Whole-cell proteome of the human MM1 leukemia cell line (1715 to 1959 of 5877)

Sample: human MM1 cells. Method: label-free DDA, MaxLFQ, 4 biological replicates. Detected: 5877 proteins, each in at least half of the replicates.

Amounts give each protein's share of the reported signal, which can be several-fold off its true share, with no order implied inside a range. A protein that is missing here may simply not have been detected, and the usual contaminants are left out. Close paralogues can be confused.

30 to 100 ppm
Gene,Description
ABHD10,"Palmitoyl-protein thioesterase ABHD10, mitochondrial"
ACO1,Cytoplasmic aconitate hydratase
ACOT2,"Acyl-coenzyme A thioesterase 2, mitochondrial"
ACSL3,Fatty acid CoA ligase Acsl3
ACTBL2,Beta-actin-like protein 2
ADAM10,Disintegrin and metalloproteinase domain-containing protein 10
ADI1,Acireductone dioxygenase
AGK,"Acylglycerol kinase, mitochondrial"
AHCTF1,Protein ELYS
ALDH1B1,"Aldehyde dehydrogenase X, mitochondrial"
ANKRD44,Serine/threonine-protein phosphatase 6 regulatory ankyrin repeat subunit B
APPL1,DCC-interacting protein 13-alpha
ARHGAP25,Rho GTPase-activating protein 25
ARHGEF18,Rho guanine nucleotide exchange factor 18
ARSB,Arylsulfatase B
ASH2L,Set1/Ash2 histone methyltransferase complex subunit ASH2
ASS1,Argininosuccinate synthase
ATAD2,ATPase family AAA domain-containing protein 2
ATP5MK,"ATP synthase F(0) complex subunit k, mitochondrial"
ATP5PF,"ATP synthase peripheral stalk subunit F6, mitochondrial"
BOD1L1,Biorientation of chromosomes in cell division protein 1-like 1
CEP170,Centrosomal protein of 170 kDa
CHMP1A,Charged multivesicular body protein 1a
CIRBP,Cold-inducible RNA-binding protein
CISD1,CDGSH iron-sulfur domain-containing protein 1
CLIP1,CAP-Gly domain-containing linker protein 1
CLPB,Mitochondrial disaggregase
COPS5,COP9 signalosome complex subunit 5
COPS7B,COP9 signalosome complex subunit 7b
COX7C,"Cytochrome c oxidase subunit 7C, mitochondrial"
CPD,Carboxypeptidase D
CPNE3,Copine-3
CPPED1,Serine/threonine-protein phosphatase CPPED1
CREG1,Protein CREG1
CSTF3,Cleavage stimulation factor subunit 3
CTDP1,RNA polymerase II subunit A C-terminal domain phosphatase
DBN1,Drebrin
DCUN1D1,DCN1-like protein 1
DDX39A,ATP-dependent RNA helicase DDX39A
DDX56,Probable ATP-dependent RNA helicase DDX56
DEF6,Differentially expressed in FDCP 6 homolog
DERA,Deoxyribose-phosphate aldolase
DHCR7,7-dehydrocholesterol reductase
DHRS7,Dehydrogenase/reductase SDR family member 7
DICER1,Endoribonuclease Dicer
DIDO1,Death-inducer obliterator 1
DNAAF5,Dynein axonemal assembly factor 5
DNAJA3,"DnaJ homolog subfamily A member 3, mitochondrial"
DNAJC2,DnaJ homolog subfamily C member 2
DNASE2,Deoxyribonuclease-2-alpha
DNPEP,Aspartyl aminopeptidase
DOK3,Docking protein 3
DPM1,Dolichol-phosphate mannosyltransferase subunit 1
DPY30,Protein dpy-30 homolog
DSTN,Destrin
EHD4,EH domain-containing protein 4
EHHADH,Peroxisomal bifunctional enzyme
EIF2B2,Translation initiation factor eIF2B subunit beta
EIF2B3,Translation initiation factor eIF2B subunit gamma
ELP1,Elongator complex protein 1
EML3,Echinoderm microtubule-associated protein-like 3
ENOPH1,Enolase-phosphatase E1
EPS15,Epidermal growth factor receptor substrate 15
EPS15L1,Epidermal growth factor receptor substrate 15-like 1
ETHE1,"Persulfide dioxygenase ETHE1, mitochondrial"
ETV6,Transcription factor ETV6
FKBP15,FK506-binding protein 15
FNTA,Protein farnesyltransferase/geranylgeranyltransferase type-1 subunit alpha
GALNT1,Polypeptide N-acetylgalactosaminyltransferase 1
GALNT7,N-acetylgalactosaminyltransferase 7
GAR1,H/ACA ribonucleoprotein complex subunit 1
GATAD2A,Transcriptional repressor p66-alpha
GFPT1,Glutamine--fructose-6-phosphate aminotransferase [isomerizing] 1
GHDC,GH3 domain-containing protein
GIT1,ARF GTPase-activating protein GIT1
GLS,"Glutaminase kidney isoform, mitochondrial"
GMIP,GEM-interacting protein
GOLGA3,Golgin subfamily A member 3
GPS1,COP9 signalosome complex subunit 1
GPX4,Phospholipid hydroperoxide glutathione peroxidase GPX4
GRWD1,Glutamate-rich WD repeat-containing protein 1
GYS1,"Glycogen [starch] synthase, muscle"
H0YIV9,"Glutamyl-tRNA(Gln) amidotransferase subunit C, mitochondrial"
HEBP2,Heme-binding protein 2
HERC4,Probable E3 ubiquitin-protein ligase HERC4
HGH1,Protein HGH1 homolog
HGS,Hepatocyte growth factor-regulated tyrosine kinase substrate
HIBCH,"3-hydroxyisobutyryl-CoA hydrolase, mitochondrial"
HK2,Hexokinase-2
HMBS,Porphobilinogen deaminase
HMGB3,High mobility group protein B3
HMGCL,"Hydroxymethylglutaryl-CoA lyase, mitochondrial"
HSPA14,Heat shock 70 kDa protein 14
HYPK,Huntingtin-interacting protein K
IDH3B,"Isocitrate dehydrogenase [NAD] subunit beta, mitochondrial"
IKBKB,Inhibitor of nuclear factor kappa-B kinase subunit beta
ILVBL,2-hydroxyacyl-CoA lyase 2
IMPA2,Inositol monophosphatase 2
INTS3,Integrator complex subunit 3
IREB2,Iron-responsive element-binding protein 2
ISG20L2,Interferon-stimulated 20 kDa exonuclease-like 2
JPT2,Jupiter microtubule associated homolog 2
KIF2A,Kinesin-like protein KIF2A
LACTB,"Serine beta-lactamase-like protein LACTB, mitochondrial"
LAMTOR3,Ragulator complex protein LAMTOR3
LAMTOR5,Ragulator complex protein LAMTOR5
LARP4B,La-related protein 4B
LPCAT2,Lysophosphatidylcholine acyltransferase 2
LSM14A,Protein LSM14 homolog A
LSM4,U6 snRNA-associated Sm-like protein LSm4
LSM6,U6 snRNA-associated Sm-like protein LSm6
LTN1,E3 ubiquitin-protein ligase listerin
MAGOHB/MAGOH,Protein mago nashi homolog 2
MAP1S,Microtubule-associated protein 1S
MARCKSL1,MARCKS-related protein
MESD,LRP chaperone MESD
MIA2,Melanoma inhibitory activity protein 2
MOB1A,MOB kinase activator 1A
MRI1,Methylthioribose-1-phosphate isomerase
MRPL37,Large ribosomal subunit protein mL37
MRPS22,Small ribosomal subunit protein mS22
MRPS9,Small ribosomal subunit protein uS9m
MTOR,Serine/threonine-protein kinase mTOR
NAE1,NEDD8-activating enzyme E1 regulatory subunit
NCOR1,Nuclear receptor corepressor 1
NDUFA13,NADH dehydrogenase [ubiquinone] 1 alpha subcomplex subunit 13
NDUFAB1,"Acyl carrier protein, mitochondrial"
NDUFS6,"NADH dehydrogenase [ubiquinone] iron-sulfur protein 6, mitochondrial"
NDUFS7,"NADH dehydrogenase [ubiquinone] iron-sulfur protein 7, mitochondrial"
NEDD8,NEDD8 ubiquitin like modifier
NEMF,Ribosome quality control complex subunit NEMF
NFKB1,Nuclear factor NF-kappa-B p105 subunit
NHERF1,Na(+)/H(+) exchange regulatory cofactor NHE-RF1
NIPBL,Nipped-B-like protein
NIPSNAP2,Protein NipSnap homolog 2
NOL6,Nucleolar protein 6
NOP14,Nucleolar protein 14
NPLOC4,Nuclear protein localization protein 4 homolog
NQO1,NAD(P)H dehydrogenase [quinone] 1
NTPCR,Cancer-related nucleoside-triphosphatase
NUDCD1,NudC domain-containing protein 1
OSBPL1A,Oxysterol-binding protein-related protein 1
PCBD1,Pterin-4-alpha-carbinolamine dehydratase
PCCB,"Propionyl-CoA carboxylase beta chain, mitochondrial"
PCYT1A,Choline-phosphate cytidylyltransferase A
PCYT2,Ethanolamine-phosphate cytidylyltransferase
PDE12,"2',5'-phosphodiesterase 12"
PDHX,"Pyruvate dehydrogenase protein X component, mitochondrial"
PEX14,Peroxisomal membrane protein PEX14
PI4KA,Phosphatidylinositol 4-kinase alpha
PIK3R1,Phosphatidylinositol 3-kinase regulatory subunit alpha
PIN4,Peptidyl-prolyl cis-trans isomerase NIMA-interacting 4
PLCB2,"1-phosphatidylinositol 4,5-bisphosphate phosphodiesterase beta-2"
PLOD1,"Procollagen-lysine,2-oxoglutarate 5-dioxygenase 1"
PMVK,Phosphomevalonate kinase
POFUT1,GDP-fucose protein O-fucosyltransferase 1
POLDIP2,Polymerase delta-interacting protein 2
POLR2H,"DNA-directed RNA polymerases I, II, and III subunit RPABC3"
POP1,Ribonucleases P/MRP protein subunit POP1
PPAT,Amidophosphoribosyltransferase
PPP1CB,Serine/threonine-protein phosphatase PP1-beta catalytic subunit
PPP1R8,Nuclear inhibitor of protein phosphatase 1
PPP3R1,Calcineurin subunit B type 1
PRRC2A,Protein PRRC2A
PSMD14,26S proteasome non-ATPase regulatory subunit 14
PTRHD1,Putative peptidyl-tRNA hydrolase PTRHD1
PUM3,Pumilio homolog 3
PUS1,Pseudouridylate synthase 1 homolog
QKI,KH domain-containing RNA-binding protein QKI
RAB32,Ras-related protein Rab-32
RAB35,Ras-related protein Rab-35
RAB44,Ras-related protein Rab-44
RAE1,mRNA export factor RAE1
RASA3,Ras GTPase-activating protein 3
RASGRP2,RAS guanyl-releasing protein 2
RBM10,RNA-binding protein 10
RBM17,Splicing factor 45
RBM27,RNA-binding protein 27
REEP5,Receptor expression-enhancing protein 5
RFC1,Replication factor C subunit 1
RFC3,Replication factor C subunit 3
RFC5,Replication factor C subunit 5
RNASE3,Eosinophil cationic protein
RNF114,E3 ubiquitin-protein ligase RNF114
ROCK2,Rho-associated protein kinase 2
RPAP3,RNA polymerase II-associated protein 3
RPS10,Small ribosomal subunit protein eS10
RTF1,RNA polymerase-associated protein RTF1 homolog
SARS2,"Serine--tRNA ligase, mitochondrial"
SART3,"Spliceosome associated factor 3, U4/U6 recycling protein"
SASH3,SAM and SH3 domain-containing protein 3
SCYL1,N-terminal kinase-like protein
SEC11A,Signal peptidase complex catalytic subunit SEC11A
SEC61B,Protein transport protein Sec61 subunit beta
SERPINB6,Serpin B6
SETX,Probable helicase senataxin
SGTA,Small glutamine-rich tetratricopeptide repeat-containing protein alpha
SIRPA,Tyrosine-protein phosphatase non-receptor type substrate 1
SKIC3,Superkiller complex protein 3
SLC1A4,Neutral amino acid transporter A
SNCA,Alpha-synuclein
SNRPF,Small nuclear ribonucleoprotein F
SNTB1,Beta-1-syntrophin
STAT6,Signal transducer and activator of transcription 6
STAU2,Double-stranded RNA-binding protein Staufen homolog 2
STRN,Striatin
STUB1,E3 ubiquitin-protein ligase CHIP
STX4,Syntaxin-4
STX7,Syntaxin-7
STXBP3,Syntaxin-binding protein 3
TAPBPL,Tapasin-related protein
TASOR,Protein TASOR
TBL2,Transducin beta-like protein 2
TCIRG1,V-type proton ATPase 116 kDa subunit a 3
THOC3,THO complex subunit 3
THOC5,THO complex subunit 5
THUMPD1,THUMP domain-containing protein 1
TIAL1,Nucleolysin TIAR
TIMM50,Mitochondrial import inner membrane translocase subunit TIM50
TMED4,Transmembrane emp24 domain-containing protein 4
TMED5,Transmembrane emp24 domain-containing protein 5
TMEM214,Transmembrane protein 214
TRAPPC8,Trafficking protein particle complex subunit 8
TRIP11,Thyroid receptor-interacting protein 11
TRMT112,Multifunctional methyltransferase subunit TRM112-like protein
TRNT1,"CCA tRNA nucleotidyltransferase 1, mitochondrial"
TSFM,"Elongation factor Ts, mitochondrial"
TST,Thiosulfate sulfurtransferase
TUBGCP3,Gamma-tubulin complex component 3
TXN2,"Thioredoxin, mitochondrial"
UBA3,NEDD8-activating enzyme E1 catalytic subunit
UBQLN4,Ubiquilin-4
USP48,Ubiquitin carboxyl-terminal hydrolase 48
UTP14A,U3 small nucleolar RNA-associated protein 14 homolog A
VPS29,Vacuolar protein sorting-associated protein 29
VPS52,Vacuolar protein sorting-associated protein 52 homolog
VWA8,von Willebrand factor A domain-containing protein 8
WAS,Actin nucleation-promoting factor WAS
WDHD1,WD repeat and HMG-box DNA-binding protein 1
WDR82,WD repeat-containing protein 82
YTHDF2,YTH domain-containing family protein 2
ZMPSTE24,CAAX prenyl protease 1 homolog
ZNF326,DBIRD complex subunit ZNF326
ZPR1,Zinc finger protein ZPR1
ZW10,Centromere/kinetochore protein zw10 homolog